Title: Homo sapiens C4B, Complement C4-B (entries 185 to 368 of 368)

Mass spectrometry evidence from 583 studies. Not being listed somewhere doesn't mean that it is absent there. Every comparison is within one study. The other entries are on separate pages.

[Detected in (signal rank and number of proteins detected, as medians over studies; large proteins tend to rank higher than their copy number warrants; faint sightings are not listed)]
- spleen  #2000 of 3200 (1 study)
- occipital cortex  #2200 of 3800 (1 study)
- AML cells  #2800 of 6000 (1 study)
- GSC456 glioblastoma stem cells  #3100 of 7000 (1 study)
- temporal artery  #2400 of 4200 (1 study)
- olfactory bulb  #2100 of 3300 (1 study)
- A-498 cells  #2100 of 3300 (1 study)
- skin tumor  #3100 of 6500 (1 study)
- HepG2 cells  #3400 of 7400 (12 studies, middle half 520 to 4700)
- BE(2)-C cells  #3400 of 7400 (1 study)
- right atrium  #2900 of 5200 (2 studies, 2400 to 3500)
- vertebra  #3100 of 5700 (1 study)
- LS174T cells  #3200 of 6000 (1 study)
- synovial membrane  #3600 of 7000 (1 study)
- fibroblasts (Homo sapiens with Human betaherpesvirus 5)  #3700 of 6900 (1 study)
- cerebral organoids  #3500 of 6100 (1 study)
- choroid plexus organoids  #3600 of 6300 (1 study)
- pelvis  #3400 of 5400 (1 study)
- granulosa cells  #3500 of 5700 (1 study)
- temporal cortex  #3400 of 5300 (1 study)
- HFFF-TERT fibroblasts (Homo sapiens with Human betaherpesvirus 5)  #4100 of 7000 (2 studies, 3600 to 4600)
- fibroblasts (Homo sapiens with human cytomegalovirus)  #4100 of 6600 (1 study)
- Hs 578T cells  #3700 of 5500 (1 study)
- DKFZ-BT66 cells  #3800 of 5700 (1 study)
- SH-SY5Y cells  #4500 of 7500 (1 study)
- HEK293T cells  #4700 of 7600 (1 study)
- jejunal mucosa  #4400 of 6400 (1 study)
- LM2 cells  #4700 of 7100 (1 study)

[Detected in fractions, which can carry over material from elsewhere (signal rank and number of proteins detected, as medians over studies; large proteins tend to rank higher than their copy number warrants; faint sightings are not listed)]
- HCC4006 cells, culture medium  #2 of 850 (1 study)
- blood, depleted of abundant proteins  #3 of 710 (1 study)
- vitreous humor, depleted of abundant proteins  #3 of 210 (1 study)
- H3255 cells, culture medium  #7 of 840 (1 study)
- cerebrospinal fluid, extracellular vesicles  #10 of 1300 (1 study)
- synovial fluid, depleted of abundant proteins  #7 of 350 (1 study)
- bronchoalveolar lavage fluid, depleted of abundant proteins  #19 of 1700 (1 study)
- cerebrospinal fluid, bead-enriched fraction  #15 of 880 (1 study)
- salivary pellicle, 3-min pellicle  #12 of 350 (1 study)
- ascites, extracellular vesicles  #29 of 1600 (2 studies, 1 to 57)
- leukocyte- and platelet-rich fibrin, culture medium  #24 of 900 (1 study)
- blood plasma, HDL  #13 of 200 (1 study)
- cerebrospinal fluid, depleted of abundant proteins  #30 of 730 (2 studies, 5 to 54)
- salivary pellicle, pellicle  #18 of 260 (1 study)
- bronchial epithelial cells, mucus  #78 of 4000 (1 study)
- carotid atherosclerotic plaque, extracellular vesicles  #41 of 1100 (1 study)
- blood plasma, extracellular vesicles (Mus musculus with Homo sapiens with Plasmodium vivax)  #20 of 250 (1 study)
- wound fluid, peptide fraction (<30 kDa filtrate)  #39 of 840 (1 study)
- aortic valve, core matrisome extract  #40 of 740 (1 study)
- cord blood plasma, depleted of abundant proteins  #19 of 140 (1 study)
- ascites, soluble fraction  #33 of 380 (1 study)
- HCC4011 cells, culture medium  #52 of 850 (1 study)
- nasal epithelial cells, mucus  #120 of 4000 (1 study)
- breast adipose tissue, extracellular vesicles  #91 of 2300 (1 study)
- blood plasma, depleted of abundant proteins  #45 of 550 (31 studies, middle half 18 to 56)
- HepG2 cells, culture medium  #67 of 1100 (1 study)
- liver, low-speed pellet  #120 of 3600 (1 study)
- adipocytes, culture medium  #80 of 1600 (1 study)
- blood plasma, depleted of abundant proteins (Homo sapiens with Salmonella enterica)  #41 of 350 (1 study)
- engineered vascular tissue, ECM-enriched extract (guanidine)  #200 of 7800 (1 study)
- dermis, salt-extractable matrix  #59 of 640 (1 study)
- platelet-rich fibrin bioink secretome, secretome  #27 of 130 (1 study)
- atherosclerotic plaque, culture medium  #52 of 470 (1 study)
- breast milk, milk serum  #35 of 200 (1 study)
- cancer-associated fibroblasts, culture medium  #53 of 440 (1 study)
- blood plasma, extracellular vesicles  #78 of 930 (10 studies, middle half 24 to 170)
- MDA-MB-468 cells, culture medium  #130 of 2400 (1 study)
- blood serum, depleted of abundant proteins  #63 of 570 (15 studies, middle half 38 to 92)
- mesenchymal stromal cells, extracellular vesicles  #140 of 2200 (1 study)
- lung, extracellular matrix  #59 of 320 (1 study)
- blood serum, pH 3 detergent phase fraction  #39 of 140 (1 study)
- blood serum, pH 11 detergent phase fraction  #42 of 160 (1 study)
- primary hepatocytes, culture medium  #100 of 870 (1 study)
- spinal cord, synaptoneurosomes  #270 of 5500 (1 study)
- HepaRG cells, culture medium  #62 of 260 (1 study)
- placenta, culture medium  #92 of 490 (1 study)
- blood plasma, bead-enriched proteins  #69 of 240 (1 study)
- retinal pigment epithelium, mitochondria-enriched fraction  #290 of 4100 (1 study)
- white matter, extracellular vesicles  #270 of 3500 (1 study)
- amniotic fluid, depleted of abundant proteins (Homo sapiens with Human cytomegalovirus)  #150 of 960 (1 study)
- pericardial fluid, depleted of abundant proteins  #93 of 380 (1 study)
- amniotic fluid, extracellular vesicles  #320 of 4100 (2 studies, 310 to 340)
- glomerulus, extracellular matrix-enriched fraction  #170 of 1100 (1 study)
- Brodmann area 39 cortex, sarkosyl-insoluble fraction  #190 of 1200 (1 study)
- PANC-1 cells, culture medium  #220 of 1600 (1 study)
- bone marrow, extracellular vesicles  #170 of 950 (1 study)
- ascites, depleted of abundant proteins  #120 of 420 (1 study)
- blood serum, extracellular vesicles (Homo sapiens with Mycobacterium tuberculosis)  #120 of 390 (1 study)
- frontal cortex, sarkosyl-insoluble fraction  #280 of 2100 (1 study)
- saliva, extracellular vesicles  #160 of 660 (1 study)
- gastric mucus, mucus  #200 of 970 (1 study)
- urine, extracellular vesicles  #180 of 790 (7 studies, 3 to 290)
- stomach, ultrafiltrate below 10 kDa  #280 of 1700 (1 study)
- AsPC-1 cells, culture medium  #270 of 1300 (1 study)
- bone marrow mesenchymal stromal cells, culture medium  #360 of 1900 (1 study)
- HUVEC, extracellular matrix deposit  #340 of 1700 (1 study)
- dental pulp stem cells, culture medium  #430 of 2300 (1 study)
- cerebral cortex, sarkosyl-insoluble fraction  #390 of 1800 (1 study)
- HPDE cells, culture medium  #460 of 2000 (1 study)
- glioblastoma cells, culture medium  #500 of 2300 (1 study)
- stem cells from human exfoliated deciduous teeth, culture medium  #480 of 2100 (1 study)
- HUVEC, culture medium  #640 of 3100 (1 study)
- vascular smooth muscle cells, extracellular vesicles  #730 of 3900 (1 study)
- aorta, anion exchange late peak  #490 of 1700 (1 study)
- ASC52telo cells, extracellular vesicles  #780 of 3700 (1 study)
- liver, RIPA-soluble fraction  #640 of 2200 (1 study)
- cerebral cortex, synaptoneurosomes  #1000 of 5400 (1 study)
- engineered vascular tissue, soluble extract  #1300 of 8100 (1 study)

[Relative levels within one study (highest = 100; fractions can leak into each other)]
- hepatocytes 100, Kupffer cells 4
- fractions of blood plasma: depleted of abundant proteins 100, extracellular vesicles 82, whole 32

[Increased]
- extracellular vesicles isolated from human amniotic fluid; term vs second trimester gestation: 4-fold (n=6)
- angular gyrus of human brain, sarkosyl-insoluble fraction; Alzheimer's disease vs age-matched controls: 3-fold (n=44)
- ascending colon biopsies from pediatric patients; Crohn's disease affected area vs control: 5.4-fold (n=32)
- ascending colon biopsies from pediatric patients; ulcerative colitis affected area vs control: 3.9-fold (n=30)
- sorted CD14++CD16- classical blood monocytes of adults; ARDS vs healthy control: 14-fold (n=4)
- low molecular weight protein fraction of human serum; gastric carcinoma after surgery vs healthy controls: 2.1-fold (n=13)
- concentrated conditioned medium of human bone marrow-derived multipotent stromal cells cultured in serum-free medium; IFN-gamma vs untreated: 6.2-fold (n=4)
- concentrated conditioned medium of human bone marrow-derived multipotent stromal cells cultured in serum-free medium; CHIR99021 plus IFN-gamma vs untreated: 4.1-fold (n=4)
- brain tissue from human donors; c9+FTLD-TDP vs healthy control: 3.1-fold (n=10)
- extracellular vesicles isolated by size-exclusion chromatography from bronchoalveolar lavage fluid of adults; COPD patients vs healthy controls: 3.2-fold (n=11)
- engineered cardiac microtissues from human embryonic stem cell-derived cardiomyocytes and fibroblasts; hESC-macrophage engraftment vs no macrophages, day 14: 1.9-fold (n=9)
- cerebrospinal fluid from human donors; 1% blood spike-in vs no blood: 3.5-fold (n=4)
- cerebrospinal fluid from human patients; subarachnoid hemorrhage vs control: 1.4-fold (n=4)
- colon mucosa from surgical resections of humans; inflamed Crohn's disease vs non-IBD control: 2.1-fold (n=8)
- cultured human cells; covalent PIN1 inhibitor CL41 vs DMSO: 1.8-fold (n=2)
- cultured human cells; covalent PIN1 inhibitor CL71 vs DMSO: 1.5-fold (n=2)
- cultured human cells; covalent PIN1 inhibitor CL74 vs DMSO: 1.5-fold (n=2)
- purified Chlamydia trachomatis L2 elementary bodies after incubation with human serum; normal human serum vs heat-inactivated human serum: 90-fold (n=3)
- FACS-sorted erythroid cells from in vitro differentiation of human CD34+ hematopoietic stem and progenitor cells; orthochromatic stage vs polychromatophilic stage: 2.7-fold (n=4)
- frontal cortex tissue homogenates from human donors; Alzheimer's disease (Braak 4-6) vs non-demented controls (Braak 0-3): 1.9-fold (n=30)
- conditioned medium of patient-derived human glioblastoma cell lines MGG4, MGG6 and MGG8; differentiated glioma cells vs glioma stem-like cells: 26-fold (n=3)
- human GSC456 glioblastoma stem cells; YRDC knockdown vs control knockdown, both in high threonine medium: 1.7-fold (n=4)
- human HFFF-TERT fibroblasts; MG132 (from 2 h after infection) vs no MG132, in vaccinia virus infection at 12 h: 1.7-fold (n=3)
- infrarenal abdominal aorta tissue from human adults; aneurysm tissue without thrombus vs control aorta: 2.7-fold (n=5)
- intestinal biopsies (ileum or colon) from newly diagnosed, treatment-naive patients and healthy controls; Crohn's disease vs healthy control: 2.2-fold (n=67)
- formalin-fixed paraffin-embedded pancreas tissue from people; pancreatoblastoma vs normal: 1.7-fold (n=9)
- formalin-fixed paraffin-embedded pancreas tissue from people; pancreatic ductal adenocarcinoma vs normal: 2.8-fold (n=9)
- human ReNcell neural stem cells differentiated into neurons; day 3 vs day 0 of neuronal induction, 2D culture: 5-fold (n=2)
- human ReNcell neural stem cells differentiated into neurons; day 8 vs day 0 of neuronal induction, 2D culture: 7.3-fold (n=2)
- human ReNcell neural stem cells differentiated into neurons; day 18 vs day 0 of neuronal induction, 2D culture: 5.2-fold (n=2)
- human ReNcell neural stem cells differentiated into neurons; day 3 vs day 0 of neuronal induction, 3D culture: 1.7-fold (n=2); this study has 2 more such comparisons
- in vitro differentiated human SGBS adipocytes; rosiglitazone vs DMSO (8 days): 1.6-fold (n=3)
- full-thickness skin biopsies from leg wounds of healthy older adults; 2 days after wounding vs 1 day after wounding: 1.5-fold (n=14)
- full-thickness skin biopsies from leg wounds of healthy older adults; 7 days after wounding vs 1 day after wounding: 1.6-fold (n=14)
- sputum of adults and adolescents; primary ciliary dyskinesia vs cystic fibrosis before therapy: 2.1-fold (n=29)
- sputum of adults and adolescents; primary ciliary dyskinesia vs cystic fibrosis on elexacaftor/tezacaftor/ivacaftor therapy: 1.8-fold (n=29)
- laser-microdissected grey matter of temporal cortex from human post-mortem brain; semantic dementia vs non-demented controls: 2.2-fold (n=22)
- post-mortem middle temporal lobe grey matter from human donors; early-onset Alzheimer's disease vs age-matched cognitively unimpaired younger controls: 1.8-fold (n=11)
- post-mortem middle temporal lobe grey matter from human donors; late-onset Alzheimer's disease vs age-matched cognitively unimpaired older controls: 1.9-fold (n=31)
- urine of adult people; CKD stage 5 vs healthy controls: 3.1-fold (n=6)
- urine of adult people; CKD stage 5 vs CKD stage 1: 2.9-fold (n=9)
- urine of people in living kidney transplantation; recipients 4 weeks after transplantation vs donors before transplantation: 5.5-fold (n=23)
- tissue-engineered human veins; reconditioning with whole blood vs decellularized: 4.8-fold (n=15)

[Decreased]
- adrenal gland tissue from children; adrenocortical tumour vs normal adrenal tissue: 2.2-fold (n=32)
- laser-microdissected epithelial cells from human fallopian tube lesions and high-grade serous carcinoma; p53 signature vs FOXJ1-negative epithelium: 2.1-fold (n=5)
- culture medium of differentiated human HepaRG cells; 5 µM tebufenpyrad (24 h) vs DMSO solvent control: 7.6-fold (n=3)
- culture medium of differentiated human HepaRG cells; 10 µM tebufenpyrad (24 h) vs DMSO solvent control: 5.7-fold (n=3)
- culture medium of differentiated human HepaRG cells; 10 µM tebufenpyrad vs DMSO solvent control, 4 h: 2.4-fold (n=3)
- culture medium of differentiated human HepaRG cells; 10 µM tebufenpyrad vs DMSO solvent control, 8 h: 2.1-fold (n=3)
- culture medium of differentiated human HepaRG cells; 10 µM tebufenpyrad vs DMSO solvent control, 24 h: 3.7-fold (n=3)
- surgically resected lung tissue from lung adenocarcinoma patients; lung adenocarcinoma vs matched adjacent normal lung: 2.3-fold (n=22)
- primary non-small cell lung tumours from patients; squamous cell carcinoma vs adenocarcinoma: 1.9-fold (n=24)
- WHO grade I meningioma tumour tissue from patients; formalin-fixed paraffin-embedded vs fresh frozen preservation: 1.7-fold (n=8)
- human induced pluripotent stem cell-derived retinal pigment epithelium monolayers; 12 h after enzymatic dissociation vs undissociated monolayer: 2.3-fold (n=3)
- human induced pluripotent stem cell-derived retinal pigment epithelium monolayers; 48 h after enzymatic dissociation vs undissociated monolayer: 3.1-fold (n=3)
- skin tape strips from adults with moderate-to-severe atopic dermatitis, abrocitinib arm; abrocitinib 4 weeks vs before treatment, lesional skin: 3.1-fold (n=11)
- human VL-17A cells (HepG2 derivative overexpressing alcohol dehydrogenase and CYP2E1); 100 mM ethanol for 48 h vs untreated: 1.9-fold (n=5)

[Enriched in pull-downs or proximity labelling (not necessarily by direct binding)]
- pooled human plasma affinity-enriched on Strep-Tactin resin with a tagged bait; streptolysin O pull-down vs GFP pull-down: 42-fold (n=3, technical repeats)
- pooled human plasma affinity-enriched on Strep-Tactin resin with a tagged bait; streptolysin O pull-down vs GFP pull-down, 50% plasma: 3.7-fold (n=3, technical repeats)
- pooled human plasma affinity-enriched on Strep-Tactin resin with a tagged bait; streptolysin O pull-down vs C5a peptidase pull-down, 50% plasma: 2.9-fold (n=3, technical repeats)
- pooled human plasma affinity-enriched on Strep-Tactin resin with a tagged bait; streptolysin O pull-down vs GFP pull-down, undiluted plasma: 15-fold (n=3, technical repeats)
- pooled human plasma affinity-enriched on Strep-Tactin resin with a tagged bait; streptolysin O pull-down vs C5a peptidase pull-down, undiluted plasma: 2.6-fold (n=3, technical repeats)
- Strep-Tactin pull-downs from pooled human blood plasma; streptolysin O pull-down vs GFP alone, undiluted plasma: 6.9-fold (n=3, technical repeats)
- Strep-Tactin pull-downs from pooled human blood plasma; C5a peptidase pull-down vs GFP alone, undiluted plasma: 3.7-fold (n=3, technical repeats)
- engineered vascular tissues (fibrin-based 3D hydrogels) from primary human aortic smooth muscle cells, deglycosylated; guanidine-extracted ECM-enriched fraction vs tissue lysis buffer soluble fraction: 6.2-fold (n=7)

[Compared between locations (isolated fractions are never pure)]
- guanidine-HCl extracts of thoracic aortic aneurysm tissue from patients; anion exchange early peak vs protein extract: 2-fold higher (n=3)
- Homo sapiens ascites; EV-rich SEC fraction vs bulk protein SEC fraction: 3.7-fold lower (n=12)
- Homo sapiens blood serum; IgA1 immune complex fraction vs monomeric IgA1 fraction: 8.9-fold higher (n=11)
- extracellular vesicles isolated by density gradient from postmortem brain tissue of individuals with Alzheimer's disease; density fraction 4 (endo-lysosomal-enriched EVs) vs fraction 1 (plasma membrane-enriched EVs): 1.9-fold lower (n=8)
- laser-capture microdissected formalin-fixed lung tissue from humans; fibroblastic foci vs IPF alveoli: 2.5-fold higher (n=12)
- Homo sapiens; liver sinusoidal endothelial cells vs hepatocytes: quantified only in Hepatocytes (n=3)
- Homo sapiens; stroma vs tumor epithelium: 9-fold higher (n=15)
- Homo sapiens; red blood cells vs dermal interstitial fluid: 680-fold lower (n=5)
- Homo sapiens; skull vs pelvis: 1.9-fold higher (n=15)
- Homo sapiens; subacromial bursa vs supraspinatus tendon: 2.1-fold lower (n=7)
- Homo sapiens; synovial fluid vs blood plasma: 3.5-fold lower (n=9)